## ITGB3 Integrin beta in Sus scrofa

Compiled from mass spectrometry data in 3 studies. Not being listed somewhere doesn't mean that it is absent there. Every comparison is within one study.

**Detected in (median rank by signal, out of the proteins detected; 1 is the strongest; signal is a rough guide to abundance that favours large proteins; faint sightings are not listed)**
* anterior pituitary cells	#1200 of 6400 (1 study)
* granulosa cells	#890 of 3100 (1 study)
* lung	#3000 of 6100 (1 study)